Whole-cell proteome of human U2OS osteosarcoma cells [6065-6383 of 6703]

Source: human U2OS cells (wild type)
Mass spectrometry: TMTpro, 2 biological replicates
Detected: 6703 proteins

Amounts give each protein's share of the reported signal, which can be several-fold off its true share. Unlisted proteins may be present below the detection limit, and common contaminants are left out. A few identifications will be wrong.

PRKAG2 (5'-AMP-activated protein kinase subunit gamma-2) [Q9UGJ0]: 8.1 ppm; RBL2 (Retinoblastoma-like protein 2) [Q08999]: 8.1 ppm; DDX11 (ATP-dependent DNA helicase DDX11) [Q96FC9]: 8.1 ppm; SS18 (Protein SSXT) [Q15532]: 8.1 ppm; ANKRD54 (Ankyrin repeat domain-containing protein 54) [Q6NXT1]: 8.1 ppm; ZFAND1 (AN1-type zinc finger protein 1) [Q8TCF1]: 8.1 ppm; CCDC85A (Coiled-coil domain-containing protein 85A) [Q96PX6]: 8.1 ppm; MELTF (Melanotransferrin) [P08582]: 8.1 ppm; WRAP73 (WD repeat-containing protein WRAP73) [Q9P2S5]: 8 ppm; CDKN1B (Cyclin-dependent kinase inhibitor 1B) [P46527]: 8 ppm; RPL36A (Large ribosomal subunit protein eL42) [P83881]: 8 ppm; CHST12 (Carbohydrate sulfotransferase 12) [Q9NRB3]: 8 ppm; ZBTB1 (Zinc finger and BTB domain-containing protein 1) [Q9Y2K1]: 8 ppm; BCL3 (B-cell lymphoma 3 protein) [P20749]: 8 ppm; AIRIM (AFG2-interacting ribosome maturation factor) [Q9NX04]: 8 ppm; LIN37 (Protein lin-37 homolog) [Q96GY3]: 8 ppm; DDHD2 (Triacylglycerol hydrolase DDHD2) [O94830]: 8 ppm; PRKACB (cAMP-dependent protein kinase catalytic subunit beta) [P22694]: 8 ppm; TRAPPC10 (Trafficking protein particle complex subunit 10) [P48553]: 8 ppm; XPR1 (Solute carrier family 53 member 1) [Q9UBH6]: 8 ppm; CCDC9 (Coiled-coil domain-containing protein 9) [Q9Y3X0]: 7.9 ppm.
CYP4F11 (Cytochrome P450 4F11) [Q9HBI6]: 7.9 ppm; NME3 (Nucleoside diphosphate kinase 3) [Q13232]: 7.9 ppm; NOMO2 (BOS complex subunit NOMO2) [Q5JPE7]: 7.9 ppm; PCMTD1 (Protein-L-isoaspartate O-methyltransferase domain-containing protein 1) [Q96MG8]: 7.9 ppm; TRMT10A (tRNA methyltransferase 10 homolog A) [Q8TBZ6]: 7.9 ppm; PLPP3 (Phospholipid phosphatase 3) [O14495]: 7.9 ppm; PHF12 (PHD finger protein 12) [Q96QT6]: 7.9 ppm; RPL37 (Large ribosomal subunit protein eL37) [P61927]: 7.9 ppm; SYN1 (Synapsin-1) [P17600]: 7.8 ppm; EDEM3 (ER degradation-enhancing alpha-mannosidase-like protein 3) [Q9BZQ6]: 7.8 ppm; CENPS (Centromere protein S) [Q8N2Z9]: 7.8 ppm; VMA12 (Vacuolar ATPase assembly protein VMA12) [Q8N511]: 7.8 ppm; YY1AP1 (YY1-associated protein 1) [Q9H869]: 7.8 ppm; ZHX3 (Zinc fingers and homeoboxes protein 3) [Q9H4I2]: 7.8 ppm; SYVN1 (E3 ubiquitin-protein ligase synoviolin) [Q86TM6]: 7.8 ppm; UVRAG (UV radiation resistance-associated gene protein) [Q9P2Y5]: 7.8 ppm; ZFP91 (E3 ubiquitin-protein ligase ZFP91) [Q96JP5]: 7.8 ppm; NT5C3B (7-methylguanosine phosphate-specific 5'-nucleotidase) [Q969T7]: 7.8 ppm; MIGA2 (Mitoguardin 2) [Q7L4E1]: 7.8 ppm; CEP164 (Centrosomal protein of 164 kDa) [Q9UPV0]: 7.7 ppm; ENPP1 (Ectonucleotide pyrophosphatase/phosphodiesterase family member 1) [P22413]: 7.7 ppm.
MLKL (Mixed lineage kinase domain-like protein) [Q8NB16]: 7.7 ppm; DGKH (Diacylglycerol kinase eta) [Q86XP1]: 7.7 ppm; SMAD5 (Mothers against decapentaplegic homolog 5) [Q99717]: 7.7 ppm; BOLA1 (BolA-like protein 1) [Q9Y3E2]: 7.7 ppm; WDR35 (WD repeat-containing protein 35) [Q9P2L0]: 7.7 ppm; STARD3NL (STARD3 N-terminal-like protein) [O95772]: 7.7 ppm; TCEAL1 (Transcription elongation factor A protein-like 1) [Q15170]: 7.7 ppm; PLEKHA4 (Pleckstrin homology domain-containing family A member 4) [Q9H4M7]: 7.7 ppm; BRI3BP (BRI3-binding protein) [Q8WY22]: 7.7 ppm; PATZ1 (POZ-, AT hook-, and zinc finger-containing protein 1) [Q9HBE1]: 7.6 ppm; INO80C (INO80 complex subunit C) [Q6PI98]: 7.6 ppm; USP46 (Ubiquitin carboxyl-terminal hydrolase 46) [P62068]: 7.5 ppm; SLC7A6OS (Probable RNA polymerase II nuclear localization protein SLC7A6OS) [Q96CW6]: 7.5 ppm; CAMK1D (Calcium/calmodulin-dependent protein kinase type 1D) [Q8IU85]: 7.5 ppm; NPAT (Protein NPAT) [Q14207]: 7.5 ppm; MBOAT2 (Membrane-bound glycerophospholipid O-acyltransferase 2) [Q6ZWT7]: 7.5 ppm; ZBED6 (Zinc finger BED domain-containing protein 6) [P86452]: 7.5 ppm; CD99 (CD99 antigen) [P14209]: 7.5 ppm; TMEM120B (Transmembrane protein 120B) [A0PK00]: 7.5 ppm; MAPK9 (Mitogen-activated protein kinase 9) [P45984]: 7.5 ppm; SNX7 (Sorting nexin-7) [Q9UNH6]: 7.5 ppm.
NABP2 (SOSS complex subunit B1) [Q9BQ15]: 7.5 ppm; NR2F6 (Nuclear receptor subfamily 2 group F member 6) [P10588]: 7.4 ppm; PDCD7 (Programmed cell death protein 7) [Q8N8D1]: 7.4 ppm; ARHGAP44 (Rho GTPase-activating protein 44) [Q17R89]: 7.4 ppm; MAP7D3 (MAP7 domain-containing protein 3) [Q8IWC1]: 7.4 ppm; CERS4 (Ceramide synthase 4) [Q9HA82]: 7.4 ppm; ZNF24 (Zinc finger protein 24) [P17028]: 7.4 ppm; MED21 (Mediator of RNA polymerase II transcription subunit 21) [Q13503]: 7.4 ppm; RTN2 (Reticulon-2) [O75298]: 7.4 ppm; MYADM (Myeloid-associated differentiation marker) [Q96S97]: 7.4 ppm; DNAAF2 (Protein kintoun) [Q9NVR5]: 7.3 ppm; NLRC3 (NLR family CARD domain-containing protein 3) [Q7RTR2]: 7.3 ppm; SIPA1L3 (Signal-induced proliferation-associated 1-like protein 3) [O60292]: 7.3 ppm; DNAH10 (Dynein axonemal heavy chain 10) [Q8IVF4]: 7.3 ppm; DHX33 (ATP-dependent RNA helicase DHX33) [Q9H6R0]: 7.3 ppm; RGP1 (RAB6A-GEF complex partner protein 2) [Q92546]: 7.3 ppm; F8A1 (40-kDa huntingtin-associated protein) [P23610]: 7.3 ppm; CCNT2 (Cyclin-T2) [O60583]: 7.3 ppm; MLX (Max-like protein X) [Q9UH92]: 7.3 ppm; TRAF3IP2 (E3 ubiquitin ligase TRAF3IP2) [O43734]: 7.3 ppm; TMEM126B (Complex I assembly factor TMEM126B, mitochondrial) [Q8IUX1]: 7.2 ppm.
GPATCH2 (G patch domain-containing protein 2) [Q9NW75]: 7.2 ppm; LRP10 (Low-density lipoprotein receptor-related protein 10) [Q7Z4F1]: 7.1 ppm; SAV1 (Protein salvador homolog 1) [Q9H4B6]: 7.1 ppm; C8orf33 (UPF0488 protein C8orf33) [Q9H7E9]: 7.1 ppm; EPHA4 (Ephrin type-A receptor 4) [P54764]: 7.1 ppm; FBXO33 (F-box only protein 33) [Q7Z6M2]: 7.1 ppm; STX2 (Syntaxin-2) [P32856]: 7.1 ppm; TMEM94 (Transmembrane protein 94) [Q12767]: 7.1 ppm; RAB42 (Ras-related protein Rab-42) [Q8N4Z0]: 7 ppm; VMP1 (Vacuole membrane protein 1) [Q96GC9]: 7 ppm; DAZAP2 (DAZ-associated protein 2) [Q15038]: 7 ppm; MTFR1 (Mitochondrial fission regulator 1) [Q15390]: 7 ppm; TCAF2 (TRPM8 channel-associated factor 2) [A6NFQ2]: 7 ppm; C1QL3 (Complement C1q-like protein 3) [Q5VWW1]: 7 ppm; IL27RA (Interleukin-27 receptor subunit alpha) [Q6UWB1]: 7 ppm; SENP7 (Sentrin-specific protease 7) [Q9BQF6]: 7 ppm; LPL (Lipoprotein lipase) [P06858]: 7 ppm; ZDHHC18 (Palmitoyltransferase ZDHHC18) [Q9NUE0]: 6.9 ppm; DBNDD1 (Dysbindin domain-containing protein 1) [Q9H9R9]: 6.9 ppm; CFAP418 (Cilia- and flagella-associated protein 418) [Q96NL8]: 6.9 ppm; SEMA4C (Semaphorin-4C) [Q9C0C4]: 6.9 ppm.
PASK (PAS domain-containing serine/threonine-protein kinase) [Q96RG2]: 6.9 ppm; LAMC2 (Laminin subunit gamma-2) [Q13753]: 6.9 ppm; KLHL25 (Kelch-like protein 25) [Q9H0H3]: 6.9 ppm; ZNF28 (Zinc finger protein 28) [P17035]: 6.9 ppm; ZBTB21 (Zinc finger and BTB domain-containing protein 21) [Q9ULJ3]: 6.9 ppm; COA4 (Cytochrome c oxidase assembly factor 4 homolog, mitochondrial) [Q9NYJ1]: 6.9 ppm; FOXRED2 (FAD-dependent oxidoreductase domain-containing protein 2) [Q8IWF2]: 6.9 ppm; SH3BP2 (SH3 domain-binding protein 2) [P78314]: 6.8 ppm; DDA1 (DET1- and DDB1-associated protein 1) [Q9BW61]: 6.8 ppm; ARNT (Aryl hydrocarbon receptor nuclear translocator) [P27540]: 6.8 ppm; SLC30A6 (Zinc transporter 6) [Q6NXT4]: 6.8 ppm; SLC25A36 (Solute carrier family 25 member 36) [Q96CQ1]: 6.8 ppm; SLC15A4 (Solute carrier family 15 member 4) [Q8N697]: 6.8 ppm; FBXL8 (F-box/LRR-repeat protein 8) [Q96CD0]: 6.8 ppm; CDYL2 (Chromodomain Y-like protein 2) [Q8N8U2]: 6.8 ppm; PLAU (Urokinase-type plasminogen activator) [P00749]: 6.8 ppm; HDAC3 (Histone deacetylase 3) [O15379]: 6.7 ppm; CCP110 (Centriolar coiled-coil protein of 110 kDa) [O43303]: 6.7 ppm; DPY19L4 (Probable C-mannosyltransferase DPY19L4) [Q7Z388]: 6.7 ppm; MAPK13 (Mitogen-activated protein kinase 13) [O15264]: 6.7 ppm; KLHL12 (Kelch-like protein 12) [Q53G59]: 6.7 ppm.
RPL26 (Large ribosomal subunit protein uL24) [P61254]: 6.7 ppm; TRAPPC1 (Trafficking protein particle complex subunit 1) [Q9Y5R8]: 6.6 ppm; SLC35C1 (GDP-fucose transporter 1) [Q96A29]: 6.6 ppm; TSEN15 (tRNA-splicing endonuclease subunit Sen15) [Q8WW01]: 6.6 ppm; ALKBH4 (Alpha-ketoglutarate-dependent dioxygenase alkB homolog 4) [Q9NXW9]: 6.6 ppm; FBXW8 (F-box/WD repeat-containing protein 8) [Q8N3Y1]: 6.6 ppm; KIF5A (Kinesin heavy chain isoform 5A) [Q12840]: 6.6 ppm; TIMMDC1 (Complex I assembly factor TIMMDC1, mitochondrial) [Q9NPL8]: 6.5 ppm; LAGE3 (EKC/KEOPS complex subunit LAGE3) [Q14657]: 6.5 ppm; LARP1B (La-related protein 1B) [Q659C4]: 6.5 ppm; LRP8 (Low-density lipoprotein receptor-related protein 8) [Q14114]: 6.5 ppm; NAA38 (N-alpha-acetyltransferase 38, NatC auxiliary subunit) [Q9BRA0]: 6.5 ppm; CKS1B (Cyclin-dependent kinases regulatory subunit 1) [P61024]: 6.5 ppm; STEAP2 (Metalloreductase STEAP2) [Q8NFT2]: 6.5 ppm; MED7 (Mediator of RNA polymerase II transcription subunit 7) [O43513]: 6.5 ppm; TRIM59 (Tripartite motif-containing protein 59) [Q8IWR1]: 6.4 ppm; WDR76 (WD repeat-containing protein 76) [Q9H967]: 6.4 ppm; EGFL7 (Epidermal growth factor-like protein 7) [Q9UHF1]: 6.4 ppm; MMGT1 (ER membrane protein complex subunit 5) [Q8N4V1]: 6.4 ppm; WDR83 (WD repeat domain-containing protein 83) [Q9BRX9]: 6.4 ppm; DCLK1 (Serine/threonine-protein kinase DCLK1) [O15075]: 6.4 ppm.
UQCC4 (Ubiquinol-cytochrome c reductase complex assembly factor 4) [Q4G0I0]: 6.4 ppm; DENND4A (C-myc promoter-binding protein) [Q7Z401]: 6.4 ppm; RLF (Zinc finger protein Rlf) [Q13129]: 6.4 ppm; HENMT1 (Small RNA 2'-O-methyltransferase) [Q5T8I9]: 6.3 ppm; KAT6B (Histone acetyltransferase KAT6B) [Q8WYB5]: 6.3 ppm; CNOT4 (CCR4-NOT transcription complex subunit 4) [O95628]: 6.3 ppm; PTTG1 (Securin) [O95997]: 6.3 ppm; PGM5 (Phosphoglucomutase-like protein 5) [Q15124]: 6.3 ppm; PPP1R11 (E3 ubiquitin-protein ligase PPP1R11) [O60927]: 6.3 ppm; HJURP (Holliday junction recognition protein) [Q8NCD3]: 6.3 ppm; RNF126 (E3 ubiquitin-protein ligase RNF126) [Q9BV68]: 6.2 ppm; CCDC59 (Thyroid transcription factor 1-associated protein 26) [Q9P031]: 6.2 ppm; PRAG1 (Inactive tyrosine-protein kinase PRAG1) [Q86YV5]: 6.2 ppm; NET1 (Neuroepithelial cell-transforming gene 1 protein) [Q7Z628]: 6.2 ppm; RAD51D (DNA repair protein RAD51 homolog 4) [O75771]: 6.2 ppm; CWC25 (Pre-mRNA-splicing factor CWC25 homolog) [Q9NXE8]: 6.2 ppm; TYK2 (Non-receptor tyrosine-protein kinase TYK2) [P29597]: 6.2 ppm; CARD10 (Caspase recruitment domain-containing protein 10) [Q9BWT7]: 6.2 ppm; NFRKB (Nuclear factor related to kappa-B-binding protein) [Q6P4R8]: 6.2 ppm; NUDT15 (Nucleotide triphosphate diphosphatase NUDT15) [Q9NV35]: 6.2 ppm; SAMD4A (Protein Smaug homolog 1) [Q9UPU9]: 6.2 ppm.
SHROOM3 (Protein Shroom3) [Q8TF72]: 6.1 ppm; UCK1 (Uridine-cytidine kinase 1) [Q9HA47]: 6.1 ppm; MOCOS (Molybdenum cofactor sulfurase) [Q96EN8]: 6.1 ppm; TOP1MT (DNA topoisomerase I, mitochondrial) [Q969P6]: 6.1 ppm; TRAFD1 (TRAF-type zinc finger domain-containing protein 1) [O14545]: 6.1 ppm; SCML2 (Sex comb on midleg-like protein 2) [Q9UQR0]: 6.1 ppm; CDC34 (Ubiquitin-conjugating enzyme E2 R1) [P49427]: 6.1 ppm; EMC6 (ER membrane protein complex subunit 6) [Q9BV81]: 6.1 ppm; SAPCD2 (Suppressor APC domain-containing protein 2) [Q86UD0]: 6.1 ppm; DHRS13 (Dehydrogenase/reductase SDR family member 13) [Q6UX07]: 6.1 ppm; KIF13A (Kinesin-like protein KIF13A) [Q9H1H9]: 6 ppm; LRRC45 (Leucine-rich repeat-containing protein 45) [Q96CN5]: 6 ppm; SYF2 (Pre-mRNA-splicing factor SYF2) [O95926]: 6 ppm; CARNMT1 (Carnosine N-methyltransferase) [Q8N4J0]: 6 ppm; C11orf54 (Ester hydrolase C11orf54) [Q9H0W9]: 6 ppm; RPS21 (Small ribosomal subunit protein eS21) [P63220]: 6 ppm; ZKSCAN8 (Zinc finger protein with KRAB and SCAN domains 8) [Q15776]: 6 ppm; BMPR1A (Bone morphogenetic protein receptor type-1A) [P36894]: 6 ppm; CSNK1G3 (Casein kinase I isoform gamma-3) [Q9Y6M4]: 6 ppm; AGAP2 (Arf-GAP with GTPase, ANK repeat and PH domain-containing protein 2) [Q99490]: 6 ppm; CEP68 (Centrosomal protein of 68 kDa) [Q76N32]: 6 ppm.
LARP6 (La-related protein 6) [Q9BRS8]: 6 ppm; ARHGAP8 (Rho GTPase-activating protein 8) [P85298]: 6 ppm; SUOX (Sulfite oxidase, mitochondrial) [P51687]: 6 ppm; ANK2 (Ankyrin-2) [Q01484]: 5.9 ppm; BLOC1S3 (Biogenesis of lysosome-related organelles complex 1 subunit 3) [Q6QNY0]: 5.9 ppm; OPA3 (Optic atrophy 3 protein) [Q9H6K4]: 5.9 ppm; TMEM131L (Transmembrane protein 131-like) [A2VDJ0]: 5.9 ppm; ADCY9 (Adenylate cyclase type 9) [O60503]: 5.9 ppm; OBI1 (ORC ubiquitin ligase 1) [Q5W0B1]: 5.9 ppm; ENGASE (Cytosolic endo-beta-N-acetylglucosaminidase) [Q8NFI3]: 5.9 ppm; DPY30 (Protein dpy-30 homolog) [Q9C005]: 5.9 ppm; FAM3A (Protein FAM3A) [P98173]: 5.9 ppm; RAD51 (DNA repair protein RAD51 homolog 1) [Q06609]: 5.9 ppm; RPP25 (Ribonuclease P protein subunit p25) [Q9BUL9]: 5.9 ppm; SKA2 (Spindle and kinetochore-associated protein 2) [Q8WVK7]: 5.9 ppm; WWP1 (NEDD4-like E3 ubiquitin-protein ligase WWP1) [Q9H0M0]: 5.8 ppm; NEIL2 (Endonuclease 8-like 2) [Q969S2]: 5.8 ppm; PCTP (Phosphatidylcholine transfer protein) [Q9UKL6]: 5.8 ppm; IFT88 (Intraflagellar transport protein 88 homolog) [Q13099]: 5.8 ppm; MAP3K6 (Mitogen-activated protein kinase kinase kinase 6) [O95382]: 5.8 ppm; LYRM4 (LYR motif-containing protein 4) [Q9HD34]: 5.8 ppm.
GTSF1 (Gametocyte-specific factor 1) [Q8WW33]: 5.8 ppm; MTO1 (5-taurinomethyluridine-[tRNA] synthase subunit MTO1, mitochondrial) [Q9Y2Z2]: 5.7 ppm; KDELR2 (ER lumen protein-retaining receptor 2) [P33947]: 5.7 ppm; MLLT1 (Protein ENL) [Q03111]: 5.7 ppm; TIFA (TRAF-interacting protein with FHA domain-containing protein A) [Q96CG3]: 5.7 ppm; UNC119 (Protein unc-119 homolog A) [Q13432]: 5.7 ppm; AP3M2 (AP-3 complex subunit mu-2) [P53677]: 5.7 ppm; IMPACT (Protein IMPACT) [Q9P2X3]: 5.7 ppm; HPCAL4 (Hippocalcin-like protein 4) [Q9UM19]: 5.7 ppm; CDC37L1 (Hsp90 co-chaperone Cdc37-like 1) [Q7L3B6]: 5.6 ppm; TIPIN (TIMELESS-interacting protein) [Q9BVW5]: 5.6 ppm; GNPTAB (N-acetylglucosamine-1-phosphotransferase subunits alpha/beta) [Q3T906]: 5.6 ppm; DNMT3B (DNA (cytosine-5)-methyltransferase 3B) [Q9UBC3]: 5.6 ppm; POLR3F (DNA-directed RNA polymerase III subunit RPC6) [Q9H1D9]: 5.6 ppm; PITPNC1 (Cytoplasmic phosphatidylinositol transfer protein 1) [Q9UKF7]: 5.6 ppm; PIK3C2B (Phosphatidylinositol 4-phosphate 3-kinase C2 domain-containing subunit beta) [O00750]: 5.6 ppm; TMEM179B (Transmembrane protein 179B) [Q7Z7N9]: 5.6 ppm; TRIM36 (E3 ubiquitin-protein ligase TRIM36) [Q9NQ86]: 5.6 ppm; NDUFA3 (NADH dehydrogenase [ubiquinone] 1 alpha subcomplex subunit 3) [O95167]: 5.6 ppm; RAPGEF2 (Rap guanine nucleotide exchange factor 2) [Q9Y4G8]: 5.5 ppm; SNX24 (Sorting nexin-24) [Q9Y343]: 5.5 ppm.
LYRM2 (LYR motif-containing protein 2) [Q9NU23]: 5.5 ppm; SLC9A1 (Sodium/hydrogen exchanger 1) [P19634]: 5.5 ppm; CCDC32 (Coiled-coil domain-containing protein 32) [Q9BV29]: 5.5 ppm; TMEM9 (Proton-transporting V-type ATPase complex assembly regulator TMEM9) [Q9P0T7]: 5.5 ppm; PHC3 (Polyhomeotic-like protein 3) [Q8NDX5]: 5.5 ppm; NOCT (Nocturnin) [Q9UK39]: 5.5 ppm; SLITRK4 (SLIT and NTRK-like protein 4) [Q8IW52]: 5.5 ppm; CDK18 (Cyclin-dependent kinase 18) [Q07002]: 5.5 ppm; ZNF280D (Zinc finger protein 280D) [Q6N043]: 5.4 ppm; PARVB (Beta-parvin) [Q9HBI1]: 5.4 ppm; HIRA (Protein HIRA) [P54198]: 5.4 ppm; CCNDBP1 (Cyclin-D1-binding protein 1) [O95273]: 5.4 ppm; BRD9 (Bromodomain-containing protein 9) [Q9H8M2]: 5.4 ppm; ZNF445 (Zinc finger protein 445) [P59923]: 5.4 ppm; ABCB8 (Mitochondrial potassium channel ATP-binding subunit) [Q9NUT2]: 5.4 ppm; ZNHIT2 (Zinc finger HIT domain-containing protein 2) [Q9UHR6]: 5.4 ppm; SNX30 (Sorting nexin-30) [Q5VWJ9]: 5.4 ppm; TNFRSF10B (Tumor necrosis factor receptor superfamily member 10B) [O14763]: 5.4 ppm; MVB12B (Multivesicular body subunit 12B) [Q9H7P6]: 5.4 ppm; CHCHD6 (MICOS complex subunit MIC25) [Q9BRQ6]: 5.4 ppm; SYTL1 (Synaptotagmin-like protein 1) [Q8IYJ3]: 5.3 ppm.
SLC25A29 (Mitochondrial basic amino acids transporter) [Q8N8R3]: 5.3 ppm; RLIM (E3 ubiquitin-protein ligase RLIM) [Q9NVW2]: 5.3 ppm; HMGXB4 (HMG domain-containing protein 4) [Q9UGU5]: 5.3 ppm; MITD1 (MIT domain-containing protein 1) [Q8WV92]: 5.3 ppm; AGAP3 (Arf-GAP with GTPase, ANK repeat and PH domain-containing protein 3) [Q96P47]: 5.3 ppm; GPRASP2 (G-protein coupled receptor-associated sorting protein 2) [Q96D09]: 5.3 ppm; CDIN1 (CDAN1-interacting nuclease 1) [Q9Y2V0]: 5.3 ppm; RPS6KB2 (Ribosomal protein S6 kinase beta-2) [Q9UBS0]: 5.3 ppm; EIF2AK3 (Eukaryotic translation initiation factor 2-alpha kinase 3) [Q9NZJ5]: 5.3 ppm; SENP6 (Sentrin-specific protease 6) [Q9GZR1]: 5.3 ppm; TYW1 (S-adenosyl-L-methionine-dependent tRNA 4-demethylwyosine synthase TYW1) [Q9NV66]: 5.3 ppm; SDHAF4 (Succinate dehydrogenase assembly factor 4, mitochondrial) [Q5VUM1]: 5.3 ppm; NAIP (Baculoviral IAP repeat-containing protein 1) [Q13075]: 5.3 ppm; MCL1 (Induced myeloid leukemia cell differentiation protein Mcl-1) [Q07820]: 5.2 ppm; DAB2IP (Disabled homolog 2-interacting protein) [Q5VWQ8]: 5.2 ppm; PUDP (Pseudouridine-5'-phosphatase) [Q08623]: 5.2 ppm; CEP76 (Centrosomal protein of 76 kDa) [Q8TAP6]: 5.2 ppm; TMEM38B (Trimeric intracellular cation channel type B) [Q9NVV0]: 5.2 ppm; PHF20L1 (PHD finger protein 20-like protein 1) [A8MW92]: 5.2 ppm; RHOF (Rho-related GTP-binding protein RhoF) [Q9HBH0]: 5.2 ppm; TECPR2 (Tectonin beta-propeller repeat-containing protein 2) [O15040]: 5.2 ppm.
CRYM (Ketimine reductase mu-crystallin) [Q14894]: 5.2 ppm; PTEN (Phosphatidylinositol 3,4,5-trisphosphate 3-phosphatase and dual-specificity protein phosphatase PTEN) [P60484]: 5.2 ppm; CPAP (Centrosomal P4.1-associated protein) [Q9HC77]: 5.2 ppm; C4orf33 (UPF0462 protein C4orf33) [Q8N1A6]: 5.2 ppm; ARHGEF6 (Rho guanine nucleotide exchange factor 6) [Q15052]: 5.1 ppm; RDH13 (Retinol dehydrogenase 13) [Q8NBN7]: 5.1 ppm; EEF1AKMT4 (EEF1A lysine methyltransferase 4) [P0DPD7]: 5.1 ppm; C9orf40 (Uncharacterized protein C9orf40) [Q8IXQ3]: 5.1 ppm; MED29 (Mediator of RNA polymerase II transcription subunit 29) [Q9NX70]: 5.1 ppm; ENTR1 (Endosome-associated-trafficking regulator 1) [Q96C92]: 5.1 ppm; USP54 (Ubiquitin carboxyl-terminal hydrolase 54) [Q70EL1]: 5.1 ppm; DPM3 (Dolichol-phosphate mannosyltransferase subunit 3) [Q9P2X0]: 5.1 ppm; GRK6 (G protein-coupled receptor kinase 6) [P43250]: 5.1 ppm; DNASE2 (Deoxyribonuclease-2-alpha) [O00115]: 5.1 ppm; TUBAL3 (Tubulin alpha chain-like 3) [A6NHL2]: 5.1 ppm; MANEAL (Glycoprotein endo-alpha-1,2-mannosidase-like protein) [Q5VSG8]: 5.1 ppm; RAMAC (RNA guanine-N7 methyltransferase activating subunit) [Q9BTL3]: 5 ppm; ZCRB1 (Zinc finger CCHC-type and RNA-binding motif-containing protein 1) [Q8TBF4]: 5 ppm; TMEM70 (Transmembrane protein 70, mitochondrial) [Q9BUB7]: 5 ppm; C2CD4C (C2 calcium-dependent domain-containing protein 4C) [Q8TF44]: 5 ppm; SCAMP2 (Secretory carrier-associated membrane protein 2) [O15127]: 5 ppm.
RGS3 (Regulator of G-protein signaling 3) [P49796]: 5 ppm; SHROOM1 (Protein Shroom1) [Q2M3G4]: 5 ppm; TAOK2 (Serine/threonine-protein kinase TAO2) [Q9UL54]: 5 ppm; CUTC (Copper homeostasis protein cutC homolog) [Q9NTM9]: 5 ppm; HPS6 (BLOC-2 complex member HPS6) [Q86YV9]: 5 ppm; BORCS5 (BLOC-1-related complex subunit 5) [Q969J3]: 5 ppm; RBM15B (Putative RNA-binding protein 15B) [Q8NDT2]: 5 ppm; SUMO1 (Small ubiquitin-related modifier 1) [P63165]: 4.9 ppm; ERF (ETS domain-containing transcription factor ERF) [P50548]: 4.9 ppm; ZNF516 (Zinc finger protein 516) [Q92618]: 4.9 ppm; XRCC3 (DNA repair protein XRCC3) [O43542]: 4.9 ppm; SUV39H1 (Histone-lysine N-methyltransferase SUV39H1) [O43463]: 4.9 ppm; KIAA1191 (Putative monooxygenase p33MONOX) [Q96A73]: 4.9 ppm; ZNF316 (Zinc finger protein 316) [A6NFI3]: 4.9 ppm; PTGR3 (Prostaglandin reductase 3) [Q8N4Q0]: 4.9 ppm; RP9 (Retinitis pigmentosa 9 protein) [Q8TA86]: 4.9 ppm; TXNDC11 (Thioredoxin domain-containing protein 11) [Q6PKC3]: 4.9 ppm; HECTD4 (Probable E3 ubiquitin-protein ligase HECTD4) [Q9Y4D8]: 4.9 ppm; NKIRAS2 (NF-kappa-B inhibitor-interacting Ras-like protein 2) [Q9NYR9]: 4.9 ppm; TUBE1 (Tubulin epsilon chain) [Q9UJT0]: 4.8 ppm; TCF7L2 (Transcription factor 7-like 2) [Q9NQB0]: 4.8 ppm.
IFT46 (Intraflagellar transport protein 46 homolog) [Q9NQC8]: 4.8 ppm; ADCY6 (Adenylate cyclase type 6) [O43306]: 4.8 ppm; RAB4A (Ras-related protein Rab-4A) [P20338]: 4.8 ppm; EEF1AKMT2 (EEF1A lysine methyltransferase 2) [Q5JPI9]: 4.8 ppm.